## sucD, succinyl-CoA synthetase alpha chain, Salmonella enterica

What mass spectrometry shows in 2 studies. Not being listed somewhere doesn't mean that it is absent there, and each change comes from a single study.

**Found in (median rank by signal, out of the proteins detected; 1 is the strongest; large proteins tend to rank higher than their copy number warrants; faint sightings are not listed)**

cultured cells | rank 44 of 1600 (2 studies, 15 to 73)

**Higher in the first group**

1 mM 3-methylindole vs mock — Salmonella enterica serovar Typhimurium SL1344 cultures grown in LB 0.3 M NaCl for 4 h — 1.4× (n=4)
1 mM 7-methylindole vs mock — Salmonella enterica serovar Typhimurium SL1344 cultures grown in LB 0.3 M NaCl for 4 h — 1.3× (n=4)